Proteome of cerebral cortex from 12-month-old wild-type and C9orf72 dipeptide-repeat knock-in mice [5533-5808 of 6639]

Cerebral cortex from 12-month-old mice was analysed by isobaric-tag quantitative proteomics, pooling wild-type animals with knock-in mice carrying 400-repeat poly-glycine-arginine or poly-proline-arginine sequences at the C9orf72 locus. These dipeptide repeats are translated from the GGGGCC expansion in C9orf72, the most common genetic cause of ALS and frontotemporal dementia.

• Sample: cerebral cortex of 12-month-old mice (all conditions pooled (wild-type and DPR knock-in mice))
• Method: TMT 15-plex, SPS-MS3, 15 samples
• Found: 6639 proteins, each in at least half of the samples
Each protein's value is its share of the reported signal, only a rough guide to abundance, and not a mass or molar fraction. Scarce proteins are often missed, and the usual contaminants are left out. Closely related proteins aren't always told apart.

Neurl1 (E3 ubiquitin-protein ligase NEURL1): 4.8 ppm; Slc25a29 (Mitochondrial basic amino acids transporter): 4.8 ppm; Acot8 (Acyl-coenzyme A thioesterase 8): 4.8 ppm; Podxl2 (Podocalyxin-like protein 2): 4.8 ppm; Eepd1 (Endonuclease/exonuclease/phosphatase family domain-containing protein 1): 4.8 ppm; Csrp2 (Cysteine and glycine-rich protein 2): 4.8 ppm; Tab1 (TGF-beta-activated kinase 1 and MAP3K7-binding protein 1): 4.8 ppm; Gdpd5 (Glycerophosphodiester phosphodiesterase domain-containing protein 5): 4.8 ppm; Ccdc158 (Coiled-coil domain-containing protein 158): 4.8 ppm; Hmgcs2 (Hydroxymethylglutaryl-CoA synthase, mitochondrial): 4.8 ppm; Adam17 (Disintegrin and metalloproteinase domain-containing protein 17): 4.8 ppm; Abi3 (ABI gene family member 3): 4.8 ppm; Lpin1 (Phosphatidate phosphatase LPIN1): 4.8 ppm; Kctd3 (BTB/POZ domain-containing protein KCTD3): 4.8 ppm; Timm10b (Mitochondrial import inner membrane translocase subunit Tim10 B): 4.8 ppm; Mmgt1 (ER membrane protein complex subunit 5): 4.8 ppm; Slc18a3 (Vesicular acetylcholine transporter): 4.8 ppm; Capn7 (Calpain-7): 4.7 ppm; Cdc42ep1 (Cdc42 effector protein 1): 4.7 ppm; Zdhhc2 (Palmitoyltransferase ZDHHC2): 4.7 ppm; Fig4 (Polyphosphoinositide phosphatase): 4.7 ppm; Rnase4 (Ribonuclease 4): 4.7 ppm; Fuom (Fucose mutarotase): 4.7 ppm; Phkg2 (Phosphorylase b kinase gamma catalytic chain, liver/testis isoform): 4.7 ppm.
Plekho1 (Pleckstrin homology domain-containing family O member 1): 4.7 ppm; Neto2 (Neuropilin and tolloid-like protein 2): 4.7 ppm; Rbm15b (Putative RNA-binding protein 15B): 4.7 ppm; Nadk (NAD kinase): 4.7 ppm; Senp3 (Sentrin-specific protease 3): 4.7 ppm; Tut7 (Terminal uridylyltransferase 7): 4.7 ppm; Exosc7 (Exosome complex exonuclease RRP42): 4.7 ppm; Csnk1g1 (Casein kinase I isoform gamma-1): 4.7 ppm; Ifit3 (Interferon-induced protein with tetratricopeptide repeats 3): 4.7 ppm; Pcnx3 (Pecanex-like protein 3): 4.7 ppm; Gan (Gigaxonin): 4.7 ppm; Anks1a (Ankyrin repeat and SAM domain-containing protein 1A): 4.7 ppm; Asph (Aspartyl/asparaginyl beta-hydroxylase): 4.7 ppm; Eif1ad (Probable RNA-binding protein EIF1AD): 4.7 ppm; Pdlim4 (PDZ and LIM domain protein 4): 4.7 ppm; Sparc (SPARC): 4.7 ppm; Thg1l (Probable tRNA(His) guanylyltransferase): 4.7 ppm; Smg8 (Nonsense-mediated mRNA decay factor SMG8): 4.7 ppm; Mboat2 (Membrane-bound glycerophospholipid O-acyltransferase 2): 4.7 ppm; Plpp1 (Phospholipid phosphatase 1): 4.7 ppm; Gmeb2 (Glucocorticoid modulatory element-binding protein 2): 4.7 ppm; Creg2 (Protein CREG2): 4.7 ppm; Ebp (3-beta-hydroxysteroid-Delta(8),Delta(7)-isomerase): 4.6 ppm; Disp2 (Protein dispatched homolog 2): 4.6 ppm.
Lyn (Tyrosine-protein kinase Lyn): 4.6 ppm; Snx9 (Sorting nexin-9): 4.6 ppm; Rad50 (DNA repair protein RAD50): 4.6 ppm; Cyp4f14 (Leukotriene-B4 omega-hydroxylase 3): 4.6 ppm; Sema4f (Semaphorin-4F): 4.6 ppm; B3galt6 (Beta-1,3-galactosyltransferase 6): 4.6 ppm; Magee1 (Melanoma-associated antigen E1): 4.6 ppm; Cers4 (Ceramide synthase 4): 4.6 ppm; Prr7 (Proline-rich protein 7): 4.6 ppm; Asah2 (Neutral ceramidase): 4.6 ppm; Nectin3 (Nectin-3): 4.6 ppm; Ebna1bp2 (Probable rRNA-processing protein EBP2): 4.6 ppm; Ppp1r10 (Serine/threonine-protein phosphatase 1 regulatory subunit 10): 4.6 ppm; Fzd2 (Frizzled-2): 4.6 ppm; Cnn1 (Calponin-1): 4.6 ppm; Mettl3 (N(6)-adenosine-methyltransferase catalytic subunit METTL3): 4.6 ppm; Dcx (Neuronal migration protein doublecortin): 4.5 ppm; Rhbdd2 (Rhomboid domain-containing protein 2): 4.5 ppm; Tubgcp6 (Gamma-tubulin complex component 6): 4.5 ppm; Eloa (Elongin-A): 4.5 ppm; Vtn (Vitronectin): 4.5 ppm; Psmb8 (Proteasome subunit beta type-8): 4.5 ppm; Usp34 (Ubiquitin carboxyl-terminal hydrolase 34): 4.5 ppm; Flrt1 (Leucine-rich repeat transmembrane protein FLRT1): 4.5 ppm.
Lrrc4 (Leucine-rich repeat-containing protein 4): 4.5 ppm; Rbbp6 (E3 ubiquitin-protein ligase RBBP6): 4.5 ppm; Foxk2 (Forkhead box protein K2): 4.5 ppm; Tmed9 (Transmembrane emp24 domain-containing protein 9): 4.5 ppm; Derpc (Decreased expression in renal and prostate cancer protein): 4.5 ppm; Pnisr (Arginine/serine-rich protein PNISR): 4.5 ppm; Ascc3 (Activating signal cointegrator 1 complex subunit 3): 4.5 ppm; Kcna3 (Potassium voltage-gated channel subfamily A member 3): 4.5 ppm; Ptprr (Receptor-type tyrosine-protein phosphatase R): 4.5 ppm; Gpatch11 (G patch domain-containing protein 11): 4.5 ppm; Kctd1 (BTB/POZ domain-containing protein KCTD1): 4.5 ppm; Hycc1 (Hyccin): 4.5 ppm; Pltp (Phospholipid transfer protein): 4.5 ppm; Ints4 (Integrator complex subunit 4): 4.5 ppm; Dennd6b (Protein DENND6B): 4.5 ppm; Lrfn2 (Leucine-rich repeat and fibronectin type-III domain-containing protein 2): 4.5 ppm; Il33 (Interleukin-33): 4.4 ppm; Ntmt1 (N-terminal Xaa-Pro-Lys N-methyltransferase 1): 4.4 ppm; Mospd2 (Motile sperm domain-containing protein 2): 4.4 ppm; Cggbp1 (CGG triplet repeat-binding protein 1): 4.4 ppm; Mepce (7SK snRNA methylphosphate capping enzyme): 4.4 ppm; Pkp1 (Plakophilin-1): 4.4 ppm; Eeig1 (Early estrogen-induced gene 1 protein): 4.4 ppm; Fut8 (Alpha-(1,6)-fucosyltransferase): 4.4 ppm.
Ctbs (Di-N-acetylchitobiase): 4.4 ppm; Dcaf1 (DDB1- and CUL4-associated factor 1): 4.4 ppm; Ark2n (Protein ARK2N): 4.4 ppm; Mitf (Microphthalmia-associated transcription factor): 4.4 ppm; Col12a1 (Collagen alpha-1(XII) chain): 4.4 ppm; Ssu72 (RNA polymerase II subunit A C-terminal domain phosphatase SSU72): 4.4 ppm; Mfsd4a (Major facilitator superfamily domain-containing protein 4A): 4.4 ppm; Abcc4 (ATP-binding cassette sub-family C member 4): 4.4 ppm; Gjc2 (Gap junction gamma-2 protein): 4.4 ppm; Kat7 (Histone acetyltransferase KAT7): 4.4 ppm; Lipe (Hormone-sensitive lipase): 4.4 ppm; Tmem126b (Complex I assembly factor TMEM126B, mitochondrial): 4.4 ppm; Abhd17c (Alpha/beta hydrolase domain-containing protein 17C): 4.4 ppm; Mpped2 (Metallophosphoesterase MPPED2): 4.4 ppm; Trmt5 (tRNA (guanine(37)-N(1))-methyltransferase): 4.4 ppm; Unc79 (Protein unc-79 homolog): 4.4 ppm; Unkl (Putative E3 ubiquitin-protein ligase UNKL): 4.4 ppm; Dnajc2 (DnaJ homolog subfamily C member 2): 4.3 ppm; Dnph1 (5-hydroxymethyl-dUMP N-hydrolase): 4.3 ppm; Med15 (Mediator of RNA polymerase II transcription subunit 15): 4.3 ppm; Txnrd3 (Thioredoxin reductase 3): 4.3 ppm; Ccdc50 (Coiled-coil domain-containing protein 50): 4.3 ppm; Arxes2/Arxes1 (Adipocyte-related X-chromosome expressed sequence 2): 4.3 ppm; Zfp37 (Zinc finger protein 37): 4.3 ppm.
Znrf2 (E3 ubiquitin-protein ligase ZNRF2): 4.3 ppm; Dph2 (2-(3-amino-3-carboxypropyl)histidine synthase subunit 2): 4.3 ppm; Rbbp7 (Histone-binding protein RBBP7): 4.3 ppm; Lrfn3 (Leucine-rich repeat and fibronectin type-III domain-containing protein 3): 4.3 ppm; B4galnt1 (Beta-1,4 N-acetylgalactosaminyltransferase 1): 4.3 ppm; Myl4 (Myosin light chain 4): 4.3 ppm; Cfap74 (Cilia- and flagella-associated protein 74): 4.3 ppm; Tmem169 (Transmembrane protein 169): 4.3 ppm; Gtpbp4 (GTP-binding protein 4): 4.3 ppm; Phka2 (Phosphorylase b kinase regulatory subunit alpha, liver isoform): 4.3 ppm; Syt13 (Synaptotagmin-13): 4.3 ppm; Cog2 (Conserved oligomeric Golgi complex subunit 2): 4.3 ppm; Hk2 (Hexokinase-2): 4.3 ppm; Dnah5 (Dynein axonemal heavy chain 5): 4.3 ppm; Q922M7 (Ashwin): 4.2 ppm; Snx24 (Sorting nexin-24): 4.2 ppm; Ttc8 (Tetratricopeptide repeat protein 8): 4.2 ppm; Nelfa (Negative elongation factor A): 4.2 ppm; Brd3 (Bromodomain-containing protein 3): 4.2 ppm; Ca5b (Carbonic anhydrase 5B, mitochondrial): 4.2 ppm; Myorg (Myogenesis-regulating glycosidase): 4.2 ppm; Tspan15 (Tetraspanin-15): 4.2 ppm; Dbh (Dopamine beta-hydroxylase): 4.2 ppm; Arl6ip6 (ADP-ribosylation factor-like protein 6-interacting protein 6): 4.2 ppm.
Ulk1 (Serine/threonine-protein kinase ULK1): 4.2 ppm; Mrpl55 (Large ribosomal subunit protein mL55): 4.2 ppm; Pecam1 (Platelet endothelial cell adhesion molecule): 4.2 ppm; Exosc4 (Exosome complex component RRP41): 4.2 ppm; Col4a1 (Collagen alpha-1(IV) chain): 4.2 ppm; Chuk (Inhibitor of nuclear factor kappa-B kinase subunit alpha): 4.2 ppm; Nme7 (Nucleoside diphosphate kinase homolog 7): 4.2 ppm; Pard3 (Partitioning defective 3 homolog): 4.2 ppm; Lztr1 (Leucine-zipper-like transcriptional regulator 1): 4.2 ppm; Rapgef5 (Rap guanine nucleotide exchange factor 5): 4.2 ppm; Igfbp4 (Insulin-like growth factor-binding protein 4): 4.1 ppm; Renbp (N-acylglucosamine 2-epimerase): 4.1 ppm; Oprm1 (Mu-type opioid receptor): 4.1 ppm; Pus1 (Pseudouridylate synthase 1 homolog): 4.1 ppm; Dnajc28 (DnaJ homolog subfamily C member 28): 4.1 ppm; Lurap1 (Leucine rich adaptor protein 1): 4.1 ppm; Gcc1 (GRIP and coiled-coil domain-containing protein 1): 4.1 ppm; Timp2 (Metalloproteinase inhibitor 2): 4.1 ppm; Tmem237 (Transmembrane protein 237): 4.1 ppm; Dcc (Netrin receptor DCC): 4.1 ppm; Rmdn2 (Regulator of microtubule dynamics protein 2): 4.1 ppm; Ei24 (Etoposide-induced protein 2.4): 4.1 ppm; Peli1 (E3 ubiquitin-protein ligase pellino homolog 1): 4.1 ppm; Myd88 (Myeloid differentiation primary response protein MyD88): 4.1 ppm.
Cox19 (Cytochrome c oxidase assembly protein COX19): 4.1 ppm; Ncoa2 (Nuclear receptor coactivator 2): 4.1 ppm; Moxd1 (DBH-like monooxygenase protein 1): 4.1 ppm; Stk16 (Serine/threonine-protein kinase 16): 4.1 ppm; Tafa5 (Chemokine-like protein TAFA-5): 4.1 ppm; Cbr2 (Carbonyl reductase [NADPH] 2): 4 ppm; Trak1 (Trafficking kinesin-binding protein 1): 4 ppm; Ints11 (Integrator complex subunit 11): 4 ppm; Steep1 (STING ER exit protein): 4 ppm; Rcsd1 (CapZ-interacting protein): 4 ppm; Gas2l1 (GAS2-like protein 1): 4 ppm; Trmt11 (tRNA (guanine(10)-N(2))-methyltransferase TRMT11): 4 ppm; Cyp20a1 (Cytochrome P450 20A1): 4 ppm; Cntrl (Centriolin): 4 ppm; Meaf6 (Chromatin modification-related protein MEAF6): 4 ppm; Kcnf1 (Voltage-gated potassium channel regulatory subunit KCNF1): 4 ppm; Rbms1/Rbms3 (RNA-binding motif, single-stranded-interacting protein 1): 4 ppm; Atrnl1 (Attractin-like protein 1): 4 ppm; Prelp (Prolargin): 4 ppm; P2ry12 (P2Y purinoceptor 12): 4 ppm; Wsb2 (WD repeat and SOCS box-containing protein 2): 4 ppm; Lrch2 (Leucine-rich repeat and calponin homology domain-containing protein 2): 4 ppm; Myt1l (Myelin transcription factor 1-like protein): 4 ppm; Cth (Cystathionine gamma-lyase): 4 ppm.
Cldnd1 (Claudin domain-containing protein 1): 4 ppm; Tmem62 (Transmembrane protein 62): 4 ppm; Dusp28 (Dual specificity phosphatase 28): 3.9 ppm; Rgs8 (Regulator of G-protein signaling 8): 3.9 ppm; Yrdc (Threonylcarbamoyl-AMP synthase): 3.9 ppm; Qtrt1 (Queuine tRNA-ribosyltransferase catalytic subunit 1): 3.9 ppm; Slc24a3 (Sodium/potassium/calcium exchanger 3): 3.9 ppm; Sppl2a (Signal peptide peptidase-like 2A): 3.9 ppm; Zmat4 (Zinc finger matrin-type protein 4): 3.9 ppm; Gstm2 (Glutathione S-transferase Mu 2): 3.9 ppm; Klhl26 (Kelch-like protein 26): 3.9 ppm; Inhca (Inhibitor of carbonic anhydrase): 3.9 ppm; Tmed5 (Transmembrane emp24 domain-containing protein 5): 3.9 ppm; Ccdc39 (Coiled-coil domain-containing protein 39): 3.9 ppm; Arl2bp (ADP-ribosylation factor-like protein 2-binding protein): 3.9 ppm; Podnl1 (Podocan-like protein 1): 3.9 ppm; Trappc2 (Trafficking protein particle complex subunit 2): 3.9 ppm; Sybu (Syntabulin): 3.9 ppm; Ppp4r3a/Ppp4r3b (Serine/threonine-protein phosphatase 4 regulatory subunit 3A): 3.9 ppm; Sap130 (Histone deacetylase complex subunit SAP130): 3.8 ppm; Arhgap27 (Rho GTPase-activating protein 27): 3.8 ppm; Smarcc1 (SWI/SNF complex subunit SMARCC1): 3.8 ppm; Pdyn (Proenkephalin-B): 3.8 ppm; Camkmt (Calmodulin-lysine N-methyltransferase): 3.8 ppm.
Nin (Ninein): 3.8 ppm; Hivep2 (Transcription factor HIVEP2): 3.8 ppm; Smpdl3a (Cyclic GMP-AMP phosphodiesterase SMPDL3A): 3.8 ppm; Cbfb (Core-binding factor subunit beta): 3.8 ppm; Poglut3 (Protein O-glucosyltransferase 3): 3.8 ppm; Map3k12 (Mitogen-activated protein kinase kinase kinase 12): 3.8 ppm; Slc29a1 (Equilibrative nucleoside transporter 1): 3.8 ppm; Uprt (Uracil phosphoribosyltransferase homolog): 3.8 ppm; Kcnk1 (Potassium channel subfamily K member 1): 3.8 ppm; Cybc1 (Cytochrome b-245 chaperone 1): 3.8 ppm; Mal2 (Protein MAL2): 3.8 ppm; Tmem41a (Transmembrane protein 41A): 3.8 ppm; Myof (Myoferlin): 3.8 ppm; Tubg1 (Tubulin gamma-1 chain): 3.8 ppm; Amz2 (Archaemetzincin-2): 3.8 ppm; Soat1 (Sterol O-acyltransferase 1): 3.8 ppm; Fam107b (Protein FAM107B): 3.8 ppm; Mthfs (5-formyltetrahydrofolate cyclo-ligase): 3.8 ppm; Fyco1 (FYVE and coiled-coil domain-containing protein 1): 3.8 ppm; Hbb-y (Hemoglobin subunit epsilon-Y2): 3.8 ppm; Pdlim7 (PDZ and LIM domain protein 7): 3.7 ppm; Actr8 (Actin-related protein 8): 3.7 ppm; Asb13 (Ankyrin repeat and SOCS box protein 13): 3.7 ppm; Rrm1 (Ribonucleoside-diphosphate reductase large subunit): 3.7 ppm.
Timm17b (Mitochondrial import inner membrane translocase subunit Tim17-B): 3.7 ppm; Q9D937 (Uncharacterized protein C11orf98 homolog): 3.7 ppm; Tatdn1 (Deoxyribonuclease TATDN1): 3.7 ppm; Mrpl18 (Large ribosomal subunit protein uL18m): 3.7 ppm; Slc6a15 (Sodium-dependent neutral amino acid transporter B(0)AT2): 3.7 ppm; Fcgr2 (Low affinity immunoglobulin gamma Fc region receptor II): 3.7 ppm; Prph (Peripherin): 3.7 ppm; Apc2 (Adenomatous polyposis coli protein 2): 3.7 ppm; Ucp3/Ucp2 (Putative mitochondrial transporter UCP3): 3.7 ppm; Ttc33 (Tetratricopeptide repeat protein 33): 3.7 ppm; Nle1 (Notchless protein homolog 1): 3.7 ppm; Plcd4 (1-phosphatidylinositol 4,5-bisphosphate phosphodiesterase delta-4): 3.7 ppm; Golim4 (Golgi integral membrane protein 4): 3.7 ppm; Bid (BH3-interacting domain death agonist): 3.7 ppm; Ccdc27 (Coiled-coil domain-containing protein 27): 3.7 ppm; Vamp3 (Vesicle-associated membrane protein 3): 3.7 ppm; Rbm27 (RNA-binding protein 27): 3.6 ppm; Dync2i2 (Cytoplasmic dynein 2 intermediate chain 2): 3.6 ppm; Bop1 (Ribosome biogenesis protein BOP1): 3.6 ppm; Ilrun (Protein ILRUN): 3.6 ppm; Pgm5 (Phosphoglucomutase-like protein 5): 3.6 ppm; Sin3b (Paired amphipathic helix protein Sin3b): 3.6 ppm; Tmem119 (Transmembrane protein 119): 3.6 ppm; Fv1 (Friend virus susceptibility protein 1): 3.6 ppm.
Stradb (STE20-related kinase adapter protein beta): 3.6 ppm; Chd2 (Chromodomain-helicase-DNA-binding protein 2): 3.6 ppm; Thbs1 (Thrombospondin-1): 3.6 ppm; Tfcp2 (Alpha-globin transcription factor CP2): 3.6 ppm; Xylb (Xylulose kinase): 3.6 ppm; Tulp4 (Tubby-related protein 4): 3.6 ppm; Ccdc81 (Coiled-coil domain-containing protein 81): 3.6 ppm; Ncf1 (Neutrophil cytosol factor 1): 3.6 ppm; Znf346 (Zinc finger protein 346): 3.6 ppm; Fbxw5 (F-box/WD repeat-containing protein 5): 3.6 ppm; Lrif1 (Ligand-dependent nuclear receptor-interacting factor 1): 3.6 ppm; Crlf3 (Cytokine receptor-like factor 3): 3.6 ppm.